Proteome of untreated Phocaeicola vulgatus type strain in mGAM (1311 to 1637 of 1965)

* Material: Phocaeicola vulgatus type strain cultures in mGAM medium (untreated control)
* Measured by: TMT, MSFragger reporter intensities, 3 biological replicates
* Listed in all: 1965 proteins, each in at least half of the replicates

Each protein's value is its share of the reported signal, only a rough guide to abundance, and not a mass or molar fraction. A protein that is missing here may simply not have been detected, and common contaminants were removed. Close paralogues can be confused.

BVU_3836 (Pantothenate kinase): 45 ppm; nadK (NAD kinase): 44 ppm; BVU_0536 (Beta-galactosidase): 44 ppm; BVU_2556 (Acetolactate synthase small subunit): 44 ppm; BVU_1270 (Cytokinin riboside 5'-monophosphate phosphoribohydrolase): 44 ppm; BVU_0238 (Putative membrane fusion protein transporter): 44 ppm; nnrD (Bifunctional NAD(P)H-hydrate repair enzyme): 43 ppm; BVU_2911 (Two-component system sensor histidine kinase/response regulator, hybrid): 43 ppm; BVU_2561 (Putative transmembrane CBS domain transporter): 43 ppm; BVU_2013 (DNA helicase): 43 ppm; BVU_3625 (DUF5063 domain-containing protein): 43 ppm; BVU_2074 (Putative phosphoesterase): 43 ppm; BVU_2328 (Putative folylpolyglutamate synthase): 43 ppm; BVU_1376 (DUF3109 family protein): 43 ppm; BVU_0476 (Putative biopolymer transport protein ExbB): 42 ppm.
BVU_3665 (Uncharacterized protein): 42 ppm; BVU_2770 (Cytochrome c domain-containing protein): 42 ppm; BVU_4164 (type I site-specific deoxyribonuclease): 42 ppm; mgsA (Methylglyoxal synthase): 42 ppm; BVU_1700 (Low-specificity L-threonine aldolase): 42 ppm; BVU_2615 (Pirin family protein): 42 ppm; BVU_3406 (Putative DNA processing enzyme DprA): 42 ppm; coaD (Phosphopantetheine adenylyltransferase): 42 ppm; BVU_0768 (Transposase family protein): 42 ppm; BVU_1269 (Putative zinc protease): 42 ppm; BVU_1460 (Putative streptothricin acetyltransferase): 42 ppm; BVU_3032 (DUF4286 family protein): 42 ppm; BVU_1352 (Transmembrane protein): 42 ppm; BVU_2610 (Lipopolysaccharide-assembly): 41 ppm; BVU_2357 (Glycoside hydrolase family 23): 41 ppm.
BVU_2347 (ABC transporter permease): 41 ppm; BVU_0888 (Putative cholinephosphotransferase): 41 ppm; BVU_2567 (Putative alkaline phosphatase): 41 ppm; BVU_0157 (Conserved protein, with a weak D-galactarate dehydratase/altronate hydrolase domain): 40 ppm; truA (tRNA pseudouridine synthase A): 40 ppm; BVU_4163 (site-specific DNA-methyltransferase (adenine-specific)): 40 ppm; BVU_3212 (Outer membrane protein beta-barrel domain-containing protein): 40 ppm; BVU_3121 (DUF262 domain-containing protein): 40 ppm; BVU_4095 (Two-component system response regulator): 40 ppm; BVU_3346 (Pyruvate carboxylase subunit B): 40 ppm; BVU_4030 (CDP-glucose 4,6-dehydratase): 40 ppm; BVU_4077 (Transporter, AcrB/D/F family): 40 ppm; miaA2 (tRNA dimethylallyltransferase 2): 40 ppm; BVU_0696 (Putative glycosyltransferase): 40 ppm; BVU_0237 (Putative cation efflux transporter): 39 ppm.
BVU_2559 (TonB C-terminal domain-containing protein): 39 ppm; BVU_0334 (glutamate formimidoyltransferase): 39 ppm; BVU_2535 (Putative NADH dehydrogenase/NAD(P)H nitroreductase): 39 ppm; BVU_1438 (Lipoprotein): 39 ppm; BVU_1716 (DUF4468 domain-containing protein): 39 ppm; BVU_1949 (Dihydrofolate reductase): 39 ppm; BVU_1845 (DUF4843 domain-containing protein): 39 ppm; BVU_3913 (Quinoprotein amine dehydrogenase): 39 ppm; BVU_0371 (Zinc metallopeptidase): 39 ppm; BVU_1071 (Glycosyltransferase family 2): 39 ppm; BVU_3215 (Uncharacterized protein): 38 ppm; hisD (Histidinol dehydrogenase): 38 ppm; BVU_0756 (ATP-binding protein): 38 ppm; BVU_0585 (Putative outer membrane protein, probably involved in nutrient binding): 38 ppm; BVU_2918 (DUF6298 domain-containing protein): 38 ppm.
BVU_0839 (Two-component system sensor histidine kinase/response regulator, hybrid): 37 ppm; gmk (Guanylate kinase): 37 ppm; BVU_1274 (Aminopeptidase N): 37 ppm; aroK (Shikimate kinase): 37 ppm; BVU_0577 (Putative ferredoxin-type protein): 37 ppm; BVU_2051 (Phosphoglycerate mutase): 37 ppm; BVU_2443 (Putative beta-lactamase-inhibitor-like PepSY-like domain-containing protein): 37 ppm; BVU_2994 (ATP synthase epsilon chain): 37 ppm; BVU_3312 (DNA polymerase III delta N-terminal domain-containing protein): 37 ppm; BVU_2277 (ACT domain-containing protein): 37 ppm; BVU_2263 (Tail specific protease domain-containing protein): 37 ppm; BVU_1098 (MnmC-like methyltransferase domain-containing protein): 37 ppm; BVU_2936 (Putative metal dependent hydrolase): 37 ppm; BVU_4091 (indole-3-glycerol-phosphate synthase): 37 ppm; BVU_3023 (Cation-transporting ATPase): 36 ppm.
BVU_0611 (Glycosyl hydrolase family 109 protein 2): 36 ppm; BVU_1210 (NTP pyrophosphohydrolase MazG putative catalytic core domain-containing protein): 36 ppm; BVU_3268 (Macro domain-containing protein): 36 ppm; BVU_2603 (CDP-alcohol phosphatidyltransferase): 36 ppm; BVU_2798 (Cytochrome D ubiquinol oxidase subunit II): 36 ppm; nth (Endonuclease III): 36 ppm; BVU_1905 (DUF3822 family protein): 36 ppm; BVU_1958 (Putative helicase): 36 ppm; BVU_0465 (SPOR domain-containing protein): 36 ppm; BVU_2088 (Schlafen AlbA-2 domain-containing protein): 36 ppm; BVU_3270 (Glycine betaine transport ATP-binding protein): 35 ppm; recR (Recombination protein RecR): 35 ppm; BVU_0512 (Two-component system sensor histidine kinase/response regulator, hybrid): 35 ppm; BVU_1531 (Polysaccharide export protein, BexD/CtrA/VexA family): 35 ppm; BVU_2719 (Putative long-chain-fatty-acid--CoA ligase): 35 ppm.
BVU_3082 (Decarboxylating precorrin-6y C5,15-methyltransferase): 35 ppm; BVU_0528 (Glycosyltransferase family 2): 35 ppm; BVU_0316 (Putative membrane transport protein): 35 ppm; BVU_2053 (Iron(III) ABC transporter ATP-binding protein): 35 ppm; BVU_1143 (tRNA/rRNA methyltransferase): 35 ppm; BVU_2274 (Indolepyruvate oxidoreductase subunit IorB): 35 ppm; BVU_3287 (Protein BatD): 35 ppm; BVU_2613 (Exodeoxyribonuclease): 35 ppm; BVU_2808 (Uncharacterized protein): 34 ppm; BVU_3217 (Flavodoxin): 34 ppm; BVU_3390 (Putative DNA primase): 34 ppm; BVU_0203 (ThiF family protein, putative dinucleotide-utilizing enzyme involved in molybdopterin and thiamine biosynthesis): 34 ppm; BVU_0534 (Uncharacterized protein): 34 ppm; BVU_0123 (Rpn family recombination-promoting nuclease/putative transposase): 34 ppm; BVU_2757 (DUF3575 domain-containing protein): 34 ppm.
BVU_0431 (Putative site-specific recombinase): 34 ppm; BVU_2416 (Putative muconate cycloisomerase): 34 ppm; rnpA (Ribonuclease P protein component): 34 ppm; BVU_4076 (Outer membrane efflux protein): 34 ppm; BVU_0447 (ABC transporter ATP-binding protein): 34 ppm; BVU_0051 (Outer membrane protein beta-barrel domain-containing protein): 33 ppm; BVU_2043 (Putative collagenase): 33 ppm; BVU_0192 (ABC transporter ATP-binding protein): 33 ppm; BVU_1741 (ParB domain-containing protein): 33 ppm; trpA (Tryptophan synthase alpha chain): 33 ppm; BVU_2022 (SGNH hydrolase-type esterase domain-containing protein): 33 ppm; BVU_3752 (Uncharacterized protein): 33 ppm; BVU_3388 (DUF3945 domain-containing protein): 33 ppm; BVU_0994 (Rhomboid family intramembrane serine protease): 33 ppm; BVU_4151 (DUF1343 domain-containing protein): 33 ppm.
BVU_0538 (Putative sulfatase): 33 ppm; cysC (Adenylyl-sulfate kinase): 32 ppm; BVU_3742 (Putative N6-adeinine specific methyltransferase): 32 ppm; BVU_0495 (Glycoside hydrolase family 35, candidate beta-glycosidase): 32 ppm; BVU_1296 (DUF2975 domain-containing protein): 32 ppm; BVU_2254 (DUF4369 domain-containing protein): 32 ppm; BVU_2199 (Thiol-disulfide isomerase and thioredoxin): 32 ppm; BVU_3437 (ABC transporter, ATP-binding protein): 32 ppm; BVU_4062 (Putative pre-16S rRNA nuclease): 32 ppm; BVU_0872 (pyridoxal kinase): 32 ppm; BVU_1318 (Glutamine amidotransferase, class II/dipeptidase): 32 ppm; BVU_0546 (Pseudouridine synthase): 32 ppm; BVU_2771 (Putative iron-regulated protein A): 32 ppm; BVU_3321 (Transmembrane protein): 32 ppm; BVU_0239 (Putative outer membrane efflux protein): 32 ppm.
BVU_1022 (KilA-N domain-containing protein): 32 ppm; BVU_1685 (B3/B4 tRNA-binding domain-containing protein): 31 ppm; BVU_0702 (Tyrosine-protein kinase ptk): 31 ppm; ruvC (Crossover junction endodeoxyribonuclease RuvC): 31 ppm; BVU_2045 (Putative TonB-dependent outer membrane protein): 31 ppm; BVU_0722 (Putative ATPase): 31 ppm; BVU_1185 (Cytokinin riboside 5'-monophosphate phosphoribohydrolase): 31 ppm; BVU_2255 (1-acyl-sn-glycerol-3-phosphate acyltransferase): 31 ppm; BVU_1668 (Phenylacetate-coenzyme A ligase): 31 ppm; BVU_0759 (Putative ATPase): 31 ppm; BVU_2626 (DUF4847 domain-containing protein): 31 ppm; BVU_0448 (ABC transporter permease): 31 ppm; BVU_2276 (Phenylacetate-coenzyme A ligase): 31 ppm; BVU_2740 (Clostripain-related protein): 31 ppm; BVU_0604 (Transcriptional regulator): 31 ppm.
BVU_4096 (Two-component system sensor histidine kinase): 31 ppm; BVU_3746 (Uncharacterized protein): 31 ppm; BVU_3025 (Phosphohydrolase): 30 ppm; BVU_3827 (Putative Na+/H+ anitporter): 30 ppm; BVU_2336 (DUF4476 domain-containing protein): 30 ppm; ruvA (Holliday junction branch migration complex subunit RuvA): 30 ppm; BVU_1996 (Putative helicase): 30 ppm; BVU_2338 (RNA polymerase sigma factor): 30 ppm; BVU_0320 (DUF4251 domain-containing protein): 30 ppm; BVU_0400 (PQQ-binding-like beta-propeller repeat protein): 30 ppm; BVU_3779 (Ribosomal large subunit pseudouridine synthase A): 30 ppm; BVU_3668 (RloB domain-containing protein): 30 ppm; BVU_1201 (Outer membrane protein beta-barrel domain-containing protein): 30 ppm; glsA (Lyso-glycine lipid O-acyltransferase): 30 ppm; hutU (Urocanate hydratase): 30 ppm.
BVU_2282 (Xanthan lyase): 29 ppm; BVU_3773 (Putative oxidoreductase): 29 ppm; BVU_2353 (Putative outer membrane protein OprM): 29 ppm; BVU_0554 (Cof-type HAD-IIB family hydrolase): 29 ppm; BVU_1447 (PD-(D/E)XK nuclease superfamily protein): 29 ppm; BVU_1894 (Fructose-bisphosphate aldolase class I): 29 ppm; BVU_1101 (Putative metal ABC transporter substrate-binding): 29 ppm; BVU_0531 (Transcriptional regulator): 29 ppm; BVU_0110 (Putative thiol:disulfide interchange protein DsbE): 29 ppm; BVU_0873 (ABC3 transporter permease protein domain-containing protein): 29 ppm; BVU_0372 (Transcriptional regulator): 28 ppm; ung (Uracil-DNA glycosylase): 28 ppm; nfo (Probable endonuclease 4): 28 ppm; BVU_2539 (TPM domain-containing protein): 28 ppm; BVU_1082 (Putative outer membrane protein, probably involved in nutrient binding): 28 ppm.
BVU_1078 (Putative dolichyl-phosphate-mannose-protein mannosyltransferase family protein): 28 ppm; BVU_2346 (ABC transporter ATP-binding protein): 28 ppm; BVU_2876 (Oxidoreductase, putative glycolate oxidase): 28 ppm; BVU_1111 (PH domain-containing protein): 28 ppm; hisC (Histidinol-phosphate aminotransferase): 28 ppm; BVU_1166 (Peptidyl-prolyl cis-trans isomerase): 28 ppm; BVU_3687 (site-specific DNA-methyltransferase (adenine-specific)): 28 ppm; BVU_3003 (ATPase): 28 ppm; BVU_0261 (ABC-2 type transporter transmembrane domain-containing protein): 28 ppm; BVU_1331 (HlyC/CorC family transporter): 28 ppm; BVU_0550 (Rhodanese domain-containing protein): 28 ppm; BVU_1092 (serine O-acetyltransferase): 27 ppm; BVU_1812 (Putative pectin degradation protein): 27 ppm; BVU_2281 (Uncharacterized protein): 27 ppm; BVU_0542 (Two-component system sensor histidine kinase/response regulator, hybrid): 27 ppm.
BVU_2383 (Haloacid dehalogenase-like hydrolase): 27 ppm; BVU_3090 (1-deoxy-D-xylulose-5-phosphate synthase): 27 ppm; BVU_3664 (DUF3322 and DUF2220 domain-containing protein): 27 ppm; BVU_3462 (Two-component system response regulator): 27 ppm; BVU_4045 (Predicted nucleoside-diphosphate sugar epimerase): 26 ppm; BVU_3688 (Type I restriction enzyme endonuclease subunit): 26 ppm; BVU_1983 (Glycoside hydrolase family 43, candidate beta-xylosidase/alpha-L-arabinofuranosidase): 26 ppm; BVU_0392 (Glycoside hydrolase family 20): 26 ppm; BVU_0593 (GNAT family N-acetyltransferase): 26 ppm; BVU_2469 (Tyrosine type site-specific recombinase): 26 ppm; BVU_3774 (Putative acetyltransferase): 26 ppm; BVU_2922 (Putative outer membrane protein, probably involved in nutrient binding): 26 ppm; BVU_0282 (Outer membrane protein beta-barrel domain-containing protein): 26 ppm; BVU_1669 (DUF3256 family protein): 26 ppm; nadX (L-aspartate dehydrogenase): 26 ppm.
BVU_3872 (DUF3943 domain-containing protein): 26 ppm; nuoN (NADH-quinone oxidoreductase subunit N): 26 ppm; BVU_3393 (Putative DNA topoisomerase I): 26 ppm; BVU_2772 (Porin): 26 ppm; BVU_2272 (Putative amidohydrolase): 26 ppm; BVU_1714 (Uncharacterized protein): 26 ppm; BVU_1136 (Two-component system sensor histidine kinase/response regulator, hybrid): 26 ppm; mraY (Phospho-N-acetylmuramoyl-pentapeptide-transferase): 26 ppm; BVU_2795 (6-phosphogluconate dehydrogenase, decarboxylating): 26 ppm; BVU_2660 (Acylneuraminate cytidylyltransferase, putative): 26 ppm; BVU_1015 (SAM-dependent methyltransferase): 26 ppm; BVU_2878 (LUD domain-containing protein): 26 ppm; BVU_3485 (Huntingtin interacting protein E-like protein): 26 ppm; BVU_0993 (Endonuclease/exonuclease/phosphatase domain-containing protein): 25 ppm; BVU_3589 (Putative Xaa-Pro dipeptidase): 25 ppm.
BVU_4171 (DUF262 domain-containing protein): 25 ppm; BVU_2208 (Carboxymuconolactone decarboxylase-like domain-containing protein): 25 ppm; BVU_1890 (tRNA threonylcarbamoyladenosine biosynthesis protein TsaE): 25 ppm; BVU_2238 (DUF4348 domain-containing protein): 25 ppm; BVU_2456 (DUF4848 domain-containing protein): 25 ppm; BVU_2640 (AAA-ATPase-like domain-containing protein): 25 ppm; BVU_2161 (Putative glycoside hydrolase): 25 ppm; BVU_2500 (DUF3843 family protein): 25 ppm; BVU_0198 (Uncharacterized protein): 25 ppm; cobB (NAD-dependent protein deacylase): 24 ppm; BVU_2702 (Transcriptional regulator): 24 ppm; BVU_1995 (YrdC-like domain-containing protein): 24 ppm; BVU_4110 (Putative beta-phosphoglucomutase): 24 ppm; BVU_0584 (Putative outer membrane protein, probably involved in nutrient binding): 24 ppm; BVU_3959 (Transmembrane protein): 24 ppm.
BVU_3790 (Outer membrane protein beta-barrel domain-containing protein): 24 ppm; BVU_3062 (DUF4296 domain-containing protein): 24 ppm; BVU_2534 (YtxH domain-containing protein): 24 ppm; BVU_1291 (Putative integral membrane protein): 24 ppm; BVU_2458 (Bacterial lipoprotein (DUF940)): 24 ppm; BVU_0072 (Lactate dehydrogenase and related dehydrogenase): 24 ppm; rpe (Ribulose-phosphate 3-epimerase): 24 ppm; msrA (Peptide methionine sulfoxide reductase MsrA): 24 ppm; recF (DNA replication and repair protein RecF): 23 ppm; BVU_2780 (8-amino-7-oxononanoate synthase): 23 ppm; BVU_0519 (Putative acetyltransferase): 23 ppm; BVU_3930 (Glycosyltransferase family 4): 23 ppm; BVU_0297 (Putative phosphoesterase): 23 ppm; BVU_2453 (Uncharacterized protein): 23 ppm; cbiA (Cobyrinate a,c-diamide synthase): 23 ppm.
BVU_1954 (tRNA and rRNA cytosine-C5-methylase): 23 ppm; BVU_2360 (Thioesterase domain-containing protein): 23 ppm; BVU_1931 (Alpha-2-macroglobulin domain-containing protein): 23 ppm; BVU_0073 (DnaJ domain protein): 23 ppm; BVU_0829 (Acetyltransferase): 23 ppm; BVU_3881 (Putative transporter): 22 ppm; BVU_2496 (DUF2520 domain-containing protein): 22 ppm; BVU_2516 (DUF4375 domain-containing protein): 22 ppm; BVU_2290 (Glutaredoxin domain-containing protein): 22 ppm; BVU_4161 (Type I restriction enzyme EcoAI specificity protein): 22 ppm; BVU_3114 (Corrinoid adenosyltransferase): 22 ppm; BVU_4037 (Putative CMP-KDO synthetase): 22 ppm; BVU_0141 (START-like domain-containing protein): 22 ppm; BVU_1398 (Rod shape-determining protein rodA): 22 ppm; BVU_2579 (Uncharacterized protein): 22 ppm.
BVU_3165 (DAGKc domain-containing protein): 22 ppm; BVU_3148 (Phosphoglycerate mutase): 22 ppm; BVU_0851 (Putative TonB-linked outer membrane receptor): 22 ppm; BVU_0427 (Peptidyl-prolyl cis-trans isomerase): 22 ppm; BVU_3604 (Putative proline dehydrogenase/delta-1-pyrroline-5-carboxylate dehydraogenase): 21 ppm; BVU_3987 (UDP-glucuronate decarboxylase): 21 ppm; BVU_2308 (Glutamine ABC transporter, periplasmic glutamine-binding protein): 21 ppm; BVU_3225 (Translocation/assembly module TamB): 21 ppm; tilS (tRNA(Ile)-lysidine synthase): 21 ppm; BVU_0235 (Putative periplasmic protein): 21 ppm; BVU_3990 (PNPLA domain-containing protein): 21 ppm; BVU_2422 (Pyridine nucleotide-disulphide oxidoreductase): 21 ppm; BVU_0090 (Putative DNA-binding protein): 21 ppm; BVU_3013 (DUF4194 domain-containing protein): 21 ppm; BVU_0603 (Two-component system sensor histidine kinase/response regulator, hybrid): 21 ppm.
BVU_1686 (Putative metalloendopeptidase): 21 ppm; BVU_3891 (SoxR reducing system RseC family protein): 21 ppm; queE (7-carboxy-7-deazaguanine synthase): 21 ppm; BVU_2342 (Peptidoglycan hydrolase): 21 ppm; BVU_4056 (4Fe-4S ferredoxin-type domain-containing protein): 21 ppm; BVU_1122 (Glycoside hydrolase family 127 protein): 21 ppm; BVU_3855 (Putative ATP-binding protein involved in cell division): 21 ppm; BVU_3907 (ATPase AAA-type core domain-containing protein): 20 ppm; BVU_0128 (Transcriptional regulator): 20 ppm; BVU_1272 (Fructokinase): 20 ppm; BVU_0691 (Glycosyltransferase subfamily 4-like N-terminal domain-containing protein): 20 ppm; BVU_0498 (Glycoside hydrolase family 30, candidate beta-glycosidase): 20 ppm; BVU_1316 (Fe-S metabolism associated domain-containing protein): 20 ppm; BVU_2674 (Putative EPS related membrane protein): 20 ppm; priA (Primosomal protein N'): 20 ppm.
BVU_3371 (TraG P-loop domain-containing protein): 20 ppm; BVU_2171 (Glycoside hydrolase family 2, candidate beta-glycosidase): 20 ppm; prmC (Release factor glutamine methyltransferase): 20 ppm; BVU_1880 (Uncharacterized protein): 20 ppm; BVU_1987 (Gliding motility lipoprotein GldB): 20 ppm; lpxK (Tetraacyldisaccharide 4'-kinase): 20 ppm; BVU_2358 (Uridine kinase): 20 ppm; BVU_0533 (Acid phosphatase): 20 ppm; BVU_2250 (Putative septum formation initiator-related protein): 19 ppm; BVU_1058 (Putative outer membrane protein, probably involved in nutrient binding): 19 ppm; purU (Formyltetrahydrofolate deformylase): 19 ppm; BVU_1365 (Beta-galactosidase): 19 ppm; BVU_1909 (Putative peptidase): 19 ppm; BVU_1383 (Regulatory protein SusR): 19 ppm; gpmA (2,3-bisphosphoglycerate-dependent phosphoglycerate mutase): 19 ppm.
BVU_1861 (Cationic amino acid transporter): 19 ppm; BVU_3699 (Lipoprotein): 19 ppm; hutI (Imidazolonepropionase): 19 ppm; BVU_1069 (Glycosyltransferase family 4): 19 ppm; BVU_2632 (OMP_b-brl domain-containing protein): 19 ppm; BVU_3116 (Aminotransferase): 19 ppm; BVU_1623 (Putative transcriptional regulator): 19 ppm; BVU_0210 (Tail specific protease domain-containing protein): 19 ppm; BVU_1636 (Putative translation initiation factor SUI1): 19 ppm; BVU_3925 (Glycosyltransferase family 4): 19 ppm; BVU_1764 (GSCFA domain-containing protein): 19 ppm; BVU_0595 (Rhamnulose kinase/L-fuculose kinase): 19 ppm.